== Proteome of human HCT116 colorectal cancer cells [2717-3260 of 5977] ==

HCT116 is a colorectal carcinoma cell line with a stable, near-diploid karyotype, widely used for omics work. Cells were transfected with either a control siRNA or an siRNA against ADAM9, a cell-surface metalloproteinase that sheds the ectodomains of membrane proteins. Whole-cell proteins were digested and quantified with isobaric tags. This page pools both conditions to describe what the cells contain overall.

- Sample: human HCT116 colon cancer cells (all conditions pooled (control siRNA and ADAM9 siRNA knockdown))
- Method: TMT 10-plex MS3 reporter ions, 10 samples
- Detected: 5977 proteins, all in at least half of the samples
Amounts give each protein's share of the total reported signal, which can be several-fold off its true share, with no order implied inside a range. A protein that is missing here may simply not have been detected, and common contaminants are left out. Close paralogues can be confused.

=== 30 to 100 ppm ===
ACAA2 (3-ketoacyl-CoA thiolase, mitochondrial); ACAT2 (Acetyl-CoA acetyltransferase, cytosolic); ADD1 (Alpha-adducin); ADISSP (Adipose-secreted signaling protein); APOO (MICOS complex subunit MIC26); ARL6IP5 (PRA1 family protein 3); BAZ1A (Bromodomain adjacent to zinc finger domain protein 1A); CCS (Copper chaperone for superoxide dismutase); CDH3 (Cadherin-3); CEPT1 (Choline/ethanolaminephosphotransferase 1); CLEC16A (Protein CLEC16A); CLPTM1L (Lipid scramblase CLPTM1L).
CNPY3 (Protein canopy homolog 3); CPSF2 (Cleavage and polyadenylation specificity factor subunit 2); DCUN1D1 (DCN1-like protein 1); DDX28 (Probable ATP-dependent RNA helicase DDX28); DPF2 (Zinc finger protein ubi-d4); ERGIC3 (Endoplasmic reticulum-Golgi intermediate compartment protein 3); FAR1 (Fatty acyl-CoA reductase 1); GBA1 (Lysosomal acid glucosylceramidase); GCA (Grancalcin); GOLPH3L (Golgi phosphoprotein 3-like); GOPC (Golgi-associated PDZ and coiled-coil motif-containing protein); GPD1L (Glycerol-3-phosphate dehydrogenase 1-like protein).
GSTZ1 (Maleylacetoacetate isomerase); H3-3A (Histone H3.3); HEXA (Beta-hexosaminidase subunit alpha); I6TRR8 (non-specific serine/threonine protein kinase); JAGN1 (Protein jagunal homolog 1); KIF2C (Kinesin-like protein KIF2C); LAMB1 (Laminin subunit beta-1); LNPEP (Leucyl-cystinyl aminopeptidase); LRSAM1 (E3 ubiquitin-protein ligase LRSAM1); LSM12 (Protein LSM12); MAGT1 (Dolichyl-diphosphooligosaccharide--protein glycosyltransferase subunit MAGT1); MVB12A (Multivesicular body subunit 12A).
NDUFAB1 (Acyl carrier protein, mitochondrial); NDUFB4 (NADH dehydrogenase [ubiquinone] 1 beta subcomplex subunit 4); NME3 (Nucleoside diphosphate kinase 3); OCLN (Occludin); PACS1 (Phosphofurin acidic cluster sorting protein 1); PACSIN3 (Protein kinase C and casein kinase substrate in neurons protein 3); PCCB (Propionyl-CoA carboxylase beta chain, mitochondrial); PDRG1 (p53 and DNA damage-regulated protein 1); POLR2D (DNA-directed RNA polymerase II subunit RPB4); PSMD9 (26S proteasome non-ATPase regulatory subunit 9); RAB21 (Ras-related protein Rab-21); RAB5B (Ras-related protein Rab-5B).
RAC2 (Ras-related C3 botulinum toxin substrate 2); RANBP9 (Ran-binding protein 9); RDH13 (Retinol dehydrogenase 13); RELA (Transcription factor p65); RFK (Riboflavin kinase); RNF214 (RING finger protein 214); RPTOR (Regulatory-associated protein of mTOR); RRP7A (Ribosomal RNA-processing protein 7 homolog A); SFSWAP (Splicing factor, suppressor of white-apricot homolog); SMARCAD1 (SWI/SNF-related matrix-associated actin-dependent regulator of chromatin subfamily A containing DEAD/H box 1); SNX8 (Sorting nexin-8); SULT1A3/SULT1A4 (Sulfotransferase 1A3).
TERF2IP (Telomeric repeat-binding factor 2-interacting protein 1); TFIP11 (Tuftelin-interacting protein 11); THG1L (Probable tRNA(His) guanylyltransferase); TOX4 (TOX high mobility group box family member 4); TPM1 (Tropomyosin 1); UBE2G1 (Ubiquitin-conjugating enzyme E2 G1); UBE2S (Ubiquitin-conjugating enzyme E2 S); UTP18 (U3 small nucleolar RNA-associated protein 18 homolog); VPS37B (Vacuolar protein sorting-associated protein 37B); WDR33 (pre-mRNA 3' end processing protein WDR33).

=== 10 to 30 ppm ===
ABCB10 (ATP-binding cassette sub-family B member 10, mitochondrial); ABCC4 (ATP-binding cassette sub-family C member 4); ABLIM1 (Actin-binding LIM protein 1); ACOT11 (Acyl-coenzyme A thioesterase 11); ADAM10 (Disintegrin and metalloproteinase domain-containing protein 10); ADD3 (Gamma-adducin); ADO (2-aminoethanethiol dioxygenase); ADPGK (ADP-dependent glucokinase); AGPAT5 (1-acyl-sn-glycerol-3-phosphate acyltransferase epsilon); AKAP1 (A-kinase anchor protein 1, mitochondrial); AKT1S1 (Proline-rich AKT1 substrate 1); ALDH4A1 (Delta-1-pyrroline-5-carboxylate dehydrogenase, mitochondrial); ALDH6A1 (Methylmalonate-semialdehyde/malonate-semialdehyde dehydrogenase [acylating], mitochondrial); ALG1 (Chitobiosyldiphosphodolichol beta-mannosyltransferase); ANKHD1 (Ankyrin repeat and KH domain-containing protein 1); ANKRD17 (Ankyrin repeat domain-containing protein 17); AP2S1 (AP-2 complex subunit sigma); APIP (Methylthioribulose-1-phosphate dehydratase); ARFGAP2 (ADP-ribosylation factor GTPase-activating protein 2); ARHGEF10 (Rho guanine nucleotide exchange factor 10); ARHGEF18 (Rho guanine nucleotide exchange factor 18); ARL8A (ADP-ribosylation factor-like protein 8A); ARL8B (ADP-ribosylation factor-like protein 8B); ARMC8 (Armadillo repeat-containing protein 8); ATF1 (Cyclic AMP-dependent transcription factor ATF-1); ATG5 (Autophagy protein 5); ATP2B1 (Plasma membrane calcium-transporting ATPase 1).
ATRX (Transcriptional regulator ATRX); ATXN2 (Ataxin-2); AUH (Methylglutaconyl-CoA hydratase, mitochondrial); AUP1 (Lipid droplet-regulating VLDL assembly factor AUP1); AVL9 (Late secretory pathway protein AVL9 homolog); B3KUB6 (cDNA FLJ39529 fis, clone PUAEN2004067, highly similar to Band 4.1-like protein 1); BABAM1 (BRISC and BRCA1-A complex member 1); BAG4 (BAG family molecular chaperone regulator 4); BCAS3 (BCAS3 microtubule associated cell migration factor); BCL10 (B-cell lymphoma/leukemia 10); BCL2L1 (Bcl-2-like protein 1); BCL9L (B-cell CLL/lymphoma 9-like protein); BIN3 (Bridging integrator 3); BIRC6 (Dual E2 ubiquitin-conjugating enzyme/E3 ubiquitin-protein ligase BIRC6); BNIP1 (Vesicle transport protein SEC20); BRD4 (Bromodomain-containing protein 4); BTAF1 (TATA-binding protein-associated factor 172); BTF3L4 (Transcription factor BTF3 homolog 4); C1orf52 (UPF0690 protein C1orf52); C8orf33 (UPF0488 protein C8orf33); CA13 (Carbonic anhydrase 13); CAAP1 (Caspase activity and apoptosis inhibitor 1); CACTIN (Splicing factor Cactin); CASKIN2 (Caskin-2); CCDC137 (Coiled-coil domain-containing protein 137); CCDC22 (Coiled-coil domain-containing protein 22); CCDC59 (Thyroid transcription factor 1-associated protein 26).
CCDC9 (Coiled-coil domain-containing protein 9); CCNL2 (Cyclin-L2); CCNT1 (Cyclin-T1); CCT6B (T-complex protein 1 subunit zeta-2); CD276 (CD276 antigen); CDC16 (Cell division cycle protein 16 homolog); CDC40 (Pre-mRNA-processing factor 17); CDC42BPA (Serine/threonine-protein kinase MRCK alpha); CDK11B (Cyclin-dependent kinase 11B); CDK4 (Cyclin-dependent kinase 4); CDKN2AIP (CDKN2A-interacting protein); CENPB (Major centromere autoantigen B); CENPV (Centromere protein V); CEP170 (Centrosomal protein of 170 kDa); CERS2 (Ceramide synthase 2); CERS6 (Ceramide synthase 6); CHAC2 (Glutathione-specific gamma-glutamylcyclotransferase 2); CHCHD4 (Mitochondrial intermembrane space import and assembly protein 40); CHD1 (Chromodomain-helicase-DNA-binding protein 1); CHD2 (Chromodomain-helicase-DNA-binding protein 2); CHID1 (Chitinase domain-containing protein 1); CLIC4 (Chloride intracellular channel protein 4); CLIP2 (CAP-Gly domain-containing linker protein 2); CLN5 (Bis(monoacylglycero)phosphate synthase CLN5); CMTR1 (Cap-specific mRNA (nucleoside-2'-O-)-methyltransferase 1); CNOT10 (CCR4-NOT transcription complex subunit 10); CNOT11 (CCR4-NOT transcription complex subunit 11).
CNOT6L (CCR4-NOT transcription complex subunit 6-like); CNOT7 (CCR4-NOT transcription complex subunit 7); COG1 (Conserved oligomeric Golgi complex subunit 1); COG5 (Conserved oligomeric Golgi complex subunit 5); COMMD6 (COMM domain-containing protein 6); COQ3 (Ubiquinone biosynthesis O-methyltransferase, mitochondrial); COQ6 (Ubiquinone biosynthesis monooxygenase COQ6, mitochondrial); COQ9 (Ubiquinone biosynthesis protein COQ9, mitochondrial); CPS1 (Carbamoyl-phosphate synthase [ammonia], mitochondrial); CREBBP (CREB-binding protein); CRLF3 (Cytokine receptor-like factor 3); CRTAP (Cartilage-associated protein); CSPG4 (Chondroitin sulfate proteoglycan 4); CSPP1 (Centrosome and spindle pole-associated protein 1); CSRP1 (Cysteine and glycine-rich protein 1); CTTNBP2NL (CTTNBP2 N-terminal-like protein); CTU1 (Cytoplasmic tRNA 2-thiolation protein 1); CUX1 (Homeobox protein cut-like 1); CZIB (CXXC motif containing zinc binding protein); DBR1 (Lariat debranching enzyme); DBT (Lipoamide acyltransferase component of branched-chain alpha-keto acid dehydrogenase complex, mitochondrial); DDHD1 (Phospholipase DDHD1); DDR1 (Epithelial discoidin domain-containing receptor 1); DDX31 (ATP-dependent DNA helicase DDX31); DDX50 (ATP-dependent RNA helicase DDX50); DDX55 (ATP-dependent RNA helicase DDX55); DEF6 (Differentially expressed in FDCP 6 homolog).
DGKA (Diacylglycerol kinase alpha); DHRS7 (Dehydrogenase/reductase SDR family member 7); DNAJC1 (DnaJ homolog subfamily C member 1); DNASE2 (Deoxyribonuclease-2-alpha); DPH1 (2-(3-amino-3-carboxypropyl)histidine synthase subunit 1); DPP7 (Dipeptidyl peptidase 2); DPY19L1 (Protein C-mannosyl-transferase DPY19L1); DUS1L (tRNA-dihydrouridine(16/17) synthase [NAD(P)(+)]-like); DUS2 (tRNA-dihydrouridine(20) synthase [NAD(P)+]-like); DUS3L (tRNA-dihydrouridine(47) synthase [NAD(P)(+)]-like); DUSP12 (Dual specificity protein phosphatase 12); DVL2 (Segment polarity protein dishevelled homolog DVL-2); DYNLRB1/DYNLRB2 (Dynein light chain roadblock-type 1); E2F4 (Transcription factor E2F4); EARS2 (Nondiscriminating glutamyl-tRNA synthetase EARS2, mitochondrial); ECI2 (Enoyl-CoA delta isomerase 2); EED (Polycomb protein EED); EFNB1 (Ephrin-B1); EIF1AD (Probable RNA-binding protein EIF1AD); EIF4G3 (Eukaryotic translation initiation factor 4 gamma 3); EIPR1 (EARP and GARP complex-interacting protein 1); EMC7 (Endoplasmic reticulum membrane protein complex subunit 7); EML3 (Echinoderm microtubule-associated protein-like 3); EP400 (E1A-binding protein p400); EPN2 (Epsin-2); ERI3 (ERI1 exoribonuclease 3); ERMP1 (Endoplasmic reticulum metallopeptidase 1).
EXD2 (Exonuclease 3'-5' domain-containing protein 2); EXOC4 (Exocyst complex component 4); EXOC5 (Exocyst complex component 5); EXOC6B (Exocyst complex component 6B); EXOC8 (Exocyst complex component 8); EXOSC2 (Exosome complex component RRP4); EXOSC5 (Exosome complex component RRP46); EXOSC8 (Exosome complex component RRP43); FAH (Fumarylacetoacetase); FAM114A1 (Protein NOXP20); FAM114A2 (Protein FAM114A2); FANCD2 (Fanconi anemia group D2 protein); FBXL18 (F-box/LRR-repeat protein 18); FBXO7 (F-box only protein 7); FIBP (Acidic fibroblast growth factor intracellular-binding protein); FIS1 (Mitochondrial fission 1 protein); FNBP4 (Formin-binding protein 4); FNTA (Protein farnesyltransferase/geranylgeranyltransferase type-1 subunit alpha); FOXK1 (Forkhead box protein K1); FOXRED1 (FAD-dependent oxidoreductase domain-containing protein 1); FRA10AC1 (Protein FRA10AC1); FRG1 (Protein FRG1); FRYL (Protein furry homolog-like); FSAF1 (40S small subunit processome assembly factor 1); FUCA2 (Plasma alpha-L-fucosidase); FXN (Frataxin, mitochondrial); GABPA (GA-binding protein alpha chain).
GALNT2 (Polypeptide N-acetylgalactosaminyltransferase 2); GALNT7 (N-acetylgalactosaminyltransferase 7); GAN (Gigaxonin); GATAD2B (Transcriptional repressor p66-beta); GCC1 (GRIP and coiled-coil domain-containing protein 1); GCDH (Glutaryl-CoA dehydrogenase, mitochondrial); GDF15 (Growth/differentiation factor 15); GET4 (Golgi to ER traffic protein 4 homolog); GGA1 (ADP-ribosylation factor-binding protein GGA1); GID8 (Glucose-induced degradation protein 8 homolog); GIT1 (ARF GTPase-activating protein GIT1); GNA13 (Guanine nucleotide-binding protein subunit alpha-13); GNAI1 (Guanine nucleotide-binding protein G(i) subunit alpha-1); GOLGA2 (Golgin subfamily A member 2); GPALPP1 (GPALPP motifs-containing protein 1); GPC1 (Glypican-1); GPX4 (Phospholipid hydroperoxide glutathione peroxidase GPX4); GRAMD1C (Protein Aster-C); GRIPAP1 (GRIP1-associated protein 1); GRPEL2 (GrpE protein homolog 2, mitochondrial); GSK3B (Glycogen synthase kinase-3 beta); GTF3C3 (General transcription factor 3C polypeptide 3); GTPBP1 (GTP-binding protein 1); HABP4 (Intracellular hyaluronan-binding protein 4); HDAC6 (Protein deacetylase HDAC6); HDHD2 (Haloacid dehalogenase-like hydrolase domain-containing protein 2); HGH1 (Protein HGH1 homolog).
HID1 (Protein HID1); HLA-B (HLA class I histocompatibility antigen, B alpha chain); HSD17B8 ((3R)-3-hydroxyacyl-CoA dehydrogenase); HTRA2 (Serine protease HTRA2, mitochondrial); HYPK (Huntingtin-interacting protein K); ICAM1 (Intercellular adhesion molecule 1); IKBKG (NF-kappa-B essential modulator); IMPDH1 (Inosine-5'-monophosphate dehydrogenase 1); INPPL1 (Phosphatidylinositol 3,4,5-trisphosphate 5-phosphatase 2); INTS11 (Integrator complex subunit 11); INTS14 (Integrator complex subunit 14); INTS7 (Integrator complex subunit 7); INTS9 (Integrator complex subunit 9); IREB2 (Iron-responsive element-binding protein 2); ISCU (Iron-sulfur cluster assembly enzyme ISCU); ISY1 (Pre-mRNA-splicing factor ISY1 homolog); ITCH (E3 ubiquitin-protein ligase Itchy homolog); ITGAV (Integrin alpha-V); ITSN1 (Intersectin-1); JAK1 (Tyrosine-protein kinase JAK1); JUNB (Transcription factor JunB); KAT7 (Histone acetyltransferase KAT7); KIF1C (Kinesin-like protein KIF1C); KIF21A (Kinesin-like protein KIF21A); KIF23 (Kinesin-like protein KIF23); KIFBP (KIF-binding protein); KIFC1 (Kinesin-like protein KIFC1).
KIN (DNA/RNA-binding protein KIN17); KITLG (Kit ligand); KNOP1 (Lysine-rich nucleolar protein 1); KPNA4 (Importin subunit alpha-3); LARS2 (Leucine--tRNA ligase, mitochondrial); LAS1L (Ribosomal biogenesis protein LAS1L); LENG8 (Leukocyte receptor cluster member 8); LIPA (Lysosomal acid lipase/cholesteryl ester hydrolase); LRRC1 (Leucine-rich repeat-containing protein 1); LSR (Lipolysis-stimulated lipoprotein receptor); LUC7L (Putative RNA-binding protein Luc7-like 1); LUZP1 (Leucine zipper protein 1); LYAR (Cell growth-regulating nucleolar protein); MAD2L1 (Mitotic spindle assembly checkpoint protein MAD2A); MAP1LC3B/MAP1LC3B2/MAP1LC3A (Microtubule-associated protein 1 light chain 3 beta); MAPRE3 (Microtubule-associated protein RP/EB family member 3); MARK3 (MAP/microtubule affinity-regulating kinase 3); MBD2 (Methyl-CpG-binding domain protein 2); MBD3 (Methyl-CpG-binding domain protein 3); MED1 (Mediator of RNA polymerase II transcription subunit 1); MED16 (Mediator of RNA polymerase II transcription subunit 16); MED23 (Mediator of RNA polymerase II transcription subunit 23); MED24 (Mediator of RNA polymerase II transcription subunit 24); METTL16 (RNA N(6)-adenosine-methyltransferase METTL16); MGST3 (Glutathione S-transferase 3, mitochondrial); MINPP1 (Multiple inositol polyphosphate phosphatase 1); MISP (Mitotic interactor and substrate of PLK1).
MNAT1 (CDK-activating kinase assembly factor MAT1); MORC2 (ATPase MORC2); MPI (Mannose-6-phosphate isomerase); MPZL1 (Myelin protein zero-like protein 1); MRM3 (rRNA methyltransferase 3, mitochondrial); MRPL10 (Large ribosomal subunit protein uL10m); MRPS11 (Small ribosomal subunit protein uS11m); MRPS14 (Small ribosomal subunit protein uS14m); MRPS30 (Large ribosomal subunit protein mL65); MST1R (Macrophage-stimulating protein receptor); MT2A/MT1X/MT1G/… (Metallothionein-2); MTR (Methionine synthase); MTX1 (Metaxin-1); MTX3 (Metaxin-3); MXRA7 (Matrix-remodeling-associated protein 7); MYCBP2 (E3 ubiquitin-protein ligase MYCBP2); MYO1D (Unconventional myosin-Id); NAA35 (N-alpha-acetyltransferase 35, NatC auxiliary subunit); NAB2 (NGFI-A-binding protein 2); NBAS (NBAS subunit of NRZ tethering complex); ND2 (NADH-ubiquinone oxidoreductase chain 2); NDUFA7 (NADH dehydrogenase [ubiquinone] 1 alpha subcomplex subunit 7); NDUFAF1 (Complex I intermediate-associated protein 30, mitochondrial); NDUFB9 (NADH dehydrogenase [ubiquinone] 1 beta subcomplex subunit 9); NDUFS5 (NADH dehydrogenase [ubiquinone] iron-sulfur protein 5); NECAP2 (Adaptin ear-binding coat-associated protein 2); NEDD4L (E3 ubiquitin-protein ligase NEDD4-like).
NFATC2IP (NFATC2-interacting protein); NFIC (Nuclear factor 1 C-type); NFXL1 (NF-X1-type zinc finger protein NFXL1); NIP7 (60S ribosome subunit biogenesis protein NIP7 homolog); NMRAL1 (NmrA-like family domain-containing protein 1); NOL3 (Nucleolar protein 3); NOL9 (Polynucleotide 5'-hydroxyl-kinase NOL9); NPC1 (NPC intracellular cholesterol transporter 1); NPM3 (Nucleoplasmin-3); NQO2 (Ribosyldihydronicotinamide dehydrogenase [quinone]); NT5C3A (Cytosolic 5'-nucleotidase 3A); NUDT1 (Oxidized purine nucleoside triphosphate hydrolase); NUDT2 (Bis(5'-nucleosyl)-tetraphosphatase [asymmetrical]); NUP88 (Nuclear pore complex protein Nup88); OARD1 (ADP-ribose glycohydrolase OARD1); OAS3 (2'-5'-oligoadenylate synthase 3); OPLAH (5-oxoprolinase); OS9 (Protein OS-9); OTUD4 (OTU domain-containing protein 4); OTUD6B (Deubiquitinase OTUD6B); OXA1L (Mitochondrial inner membrane protein OXA1L); PALS2 (Protein PALS2); PANK4 (4'-phosphopantetheine phosphatase); PAPSS2 (Bifunctional 3'-phosphoadenosine 5'-phosphosulfate synthase 2); PAXX (Protein PAXX); PC (Pyruvate carboxylase, mitochondrial); PDZD8 (PDZ domain-containing protein 8).
PHLDA2 (Pleckstrin homology-like domain family A member 2); PHLDB2 (Pleckstrin homology-like domain family B member 2); PHRF1 (PHD and RING finger domain-containing protein 1); PIGK (GPI-anchor transamidase); PIGT (GPI-anchor transamidase component PIGT); PIK3C2A (Phosphatidylinositol 4-phosphate 3-kinase C2 domain-containing subunit alpha); PIK3C3 (Phosphatidylinositol 3-kinase catalytic subunit type 3); PIK3R4 (Phosphoinositide 3-kinase regulatory subunit 4); PLOD3 (Multifunctional procollagen lysine hydroxylase and glycosyltransferase LH3); PNISR (Arginine/serine-rich protein PNISR); PNKP (Bifunctional polynucleotide phosphatase/kinase); POLR1B (DNA-directed RNA polymerase I subunit RPA2); POLR2C (DNA-directed RNA polymerase II subunit RPB3); POLR3B (DNA-directed RNA polymerase III subunit RPC2); POU2F1/POU2F2 (POU domain, class 2, transcription factor 1); PPHLN1 (Periphilin 1); PPM1B (Protein phosphatase 1B); PPP1CC (Serine/threonine-protein phosphatase PP1-gamma catalytic subunit); PPP1R18 (Phostensin); PPP2R1B (Serine/threonine-protein phosphatase 2A 65 kDa regulatory subunit A beta isoform); PPP6R2 (Serine/threonine-protein phosphatase 6 regulatory subunit 2); PPT1 (Palmitoyl-protein thioesterase 1); PQBP1 (Polyglutamine-binding protein 1); PRIM1 (DNA primase small subunit); PRKCA (Protein kinase C alpha type); PROCR (Endothelial protein C receptor); PRORP (Mitochondrial ribonuclease P catalytic subunit).
PRPF38A (Pre-mRNA-splicing factor 38A); PRPSAP2 (Phosphoribosyl pyrophosphate synthase-associated protein 2); PSME3IP1 (PSME3-interacting protein); PSMG3 (Proteasome assembly chaperone 3); PTP4A1 (Protein tyrosine phosphatase type IVA 1); PTRHD1 (Putative peptidyl-tRNA hydrolase PTRHD1); QKI (KH domain-containing RNA-binding protein QKI); QSOX2 (Sulfhydryl oxidase 2); QTRT2 (Queuine tRNA-ribosyltransferase accessory subunit 2); RAB11FIP1 (Rab11 family-interacting protein 1); RAB12 (Ras-related protein Rab-12); RAB23 (Ras-related protein Rab-23); RAB4A (Ras-related protein Rab-4A); RABL6 (Rab-like protein 6); RAP2C (Ras-related protein Rap-2c); RBFOX2 (RNA binding protein fox-1 homolog 2); RBM22 (Pre-mRNA-splicing factor RBM22); RHOF (Rho-related GTP-binding protein RhoF); RHOT1 (Mitochondrial Rho GTPase 1); RIF1 (Telomere-associated protein RIF1); RMND1 (Required for meiotic nuclear division protein 1 homolog); RMND5A (E3 ubiquitin-protein transferase RMND5A); RNF2 (E3 ubiquitin-protein ligase RING2); RNF213 (E3 ubiquitin-protein ligase RNF213); ROCK1 (Rho-associated protein kinase 1); RPAP1 (RNA polymerase II-associated protein 1); RPF1 (Ribosome production factor 1).
RRAGC/RRAGD (Ras-related GTP-binding protein C); RTF2 (Replication termination factor 2); RXRB (Retinoic acid receptor RXR-beta); SACS (Sacsin); SBNO1 (Protein strawberry notch homolog 1); SCAF1 (Splicing factor, arginine/serine-rich 19); SCAF8 (SR-related and CTD-associated factor 8); SCAMP2 (Secretory carrier-associated membrane protein 2); SCLY (Selenocysteine lyase); SCML2 (Sex comb on midleg-like protein 2); SDC4 (Syndecan-4); SDSL (Serine dehydratase-like); SEC16A (Protein transport protein Sec16A); SEC24B (Protein transport protein Sec24B); SEC62 (Translocation protein SEC62); SFXN3 (Sideroflexin-3); SIN3A (Paired amphipathic helix protein Sin3a); SIPA1 (Signal-induced proliferation-associated protein 1); SLC25A19 (Mitochondrial thiamine pyrophosphate carrier); SLC27A4 (Long-chain fatty acid transport protein 4); SLC35F2 (Solute carrier family 35 member F2); SLC38A10 (Solute carrier family 38 member 10); SLC4A7 (Sodium bicarbonate cotransporter 3); SLC5A6 (Sodium-dependent multivitamin transporter); SLC7A1 (High affinity cationic amino acid transporter 1); SLMAP (Sarcolemmal membrane-associated protein); SMG8 (Nonsense-mediated mRNA decay factor SMG8).
SMIM12 (Small integral membrane protein 12); SMPD4 (Sphingomyelin phosphodiesterase 4); SORL1 (Sortilin-related receptor); SPATS2 (Spermatogenesis-associated serine-rich protein 2); SPEN (Msx2-interacting protein); SPOUT1 (28S rRNA (uridine-N(3))-methyltransferase); SPRYD4 (SPRY domain-containing protein 4); SPTLC2 (Serine palmitoyltransferase 2); SRXN1 (Sulfiredoxin-1); SSH3 (Protein phosphatase Slingshot homolog 3); SSU72 (RNA polymerase II subunit A C-terminal domain phosphatase SSU72); STAMBP (STAM-binding protein); STAU2 (Double-stranded RNA-binding protein Staufen homolog 2); STRBP (Spermatid perinuclear RNA-binding protein); STRIP1 (Striatin-interacting protein 1); STRN (Striatin); STX10 (Syntaxin-10); STX12 (Syntaxin-12); STX18 (Syntaxin-18); STX5 (Syntaxin-5); STXBP1 (Syntaxin-binding protein 1); SUDS3 (Sin3 histone deacetylase corepressor complex component SDS3); SUPT4H1 (Transcription elongation factor SPT4); SUZ12 (Polycomb protein SUZ12); TAX1BP3 (Tax1-binding protein 3); TBC1D15 (TBC1 domain family member 15); TBC1D9B (TBC1 domain family member 9B).
TBK1 (Serine/threonine-protein kinase TBK1); TENT4B (Terminal nucleotidyltransferase 4B); TEX10 (Testis-expressed protein 10); TIA1 (Cytotoxic granule associated RNA binding protein TIA1); TIMM9 (Mitochondrial import inner membrane translocase subunit Tim9); TLK2 (Serine/threonine-protein kinase tousled-like 2); TM9SF3 (Transmembrane 9 superfamily member 3); TMBIM6 (Bax inhibitor 1); TMEM165 (Putative divalent cation/proton antiporter TMEM165); TMEM205 (Transmembrane protein 205); TMEM65 (Transmembrane protein 65); TMSB4X (Thymosin beta-4); TNPO2 (Transportin-2); TOE1 (Target of EGR1 protein 1); TOLLIP (Toll-interacting protein); TOM1 (Target of Myb1 membrane trafficking protein); TOM1L1 (TOM1-like protein 1); TP53RK (EKC/KEOPS complex subunit TP53RK); TPRG1L (Tumor protein p63-regulated gene 1-like protein); TPX2 (Targeting protein for Xklp2); TRAM1 (Translocating chain-associated membrane protein 1); TRIM32 (E3 ubiquitin-protein ligase TRIM32); TRMT1L (tRNA (guanine(27)-N(2))-dimethyltransferase); TRMT5 (tRNA (guanine(37)-N(1))-methyltransferase); TRRAP (Transformation/transcription domain-associated protein); TTN (Titin); TUBB4A (Tubulin beta-4A chain).
TXNL4A (Thioredoxin-like protein 4A); UACA (Uveal autoantigen with coiled-coil domains and ankyrin repeats); UAP1L1 (UDP-N-acetylhexosamine pyrophosphorylase-like protein 1); UBA5 (Ubiquitin-like modifier-activating enzyme 5); UBQLN4 (Ubiquilin-4); UBR2 (E3 ubiquitin-protein ligase UBR2); UBR7 (Putative E3 ubiquitin-protein ligase UBR7); UFC1 (Ubiquitin-fold modifier-conjugating enzyme 1); UFSP2 (Ufm1-specific protease 2); UGGT2 (UDP-glucose:glycoprotein glucosyltransferase 2); UQCC1 (Ubiquinol-cytochrome c reductase complex assembly factor 1); URI1 (Unconventional prefoldin RPB5 interactor 1); UROD (Uroporphyrinogen decarboxylase); USP24 (Ubiquitin carboxyl-terminal hydrolase 24); USP36 (Ubiquitin carboxyl-terminal hydrolase 36); USP47 (Ubiquitin carboxyl-terminal hydrolase 47); UTP23 (rRNA-processing protein UTP23 homolog); VAC14 (Protein VAC14 homolog); VAMP3 (Vesicle-associated membrane protein 3); VAV2 (Guanine nucleotide exchange factor VAV2); VPS28 (Vacuolar protein sorting-associated protein 28 homolog); VPS45 (Vacuolar protein sorting-associated protein 45); VRK2 (Serine/threonine-protein kinase VRK2); WAC (WW domain-containing adapter protein with coiled-coil); WAPL (Wings apart-like protein homolog); WASH2P/WASH3P/WASH6P/… (WAS protein family homolog 2); WDFY1 (WD repeat and FYVE domain-containing protein 1).
WDR26 (WD repeat-containing protein 26); WDR4 (tRNA (guanine-N(7)-)-methyltransferase non-catalytic subunit WDR4); WDR55 (WD repeat-containing protein 55); WDR6 (tRNA (34-2'-O)-methyltransferase regulator WDR6); WDR70 (WD repeat-containing protein 70); WNK1 (Serine/threonine-protein kinase WNK1); XRN1 (5'-3' exoribonuclease 1); YARS2 (Tyrosine--tRNA ligase, mitochondrial); YIPF5 (Protein YIPF5); YY2 (Transcription factor YY2); ZMYM4 (Zinc finger MYM-type protein 4); ZNF512 (Zinc finger protein 512); ZNF592 (Zinc finger protein 592); ZNF687 (Zinc finger protein 687); ZNRD2 (Protein ZNRD2).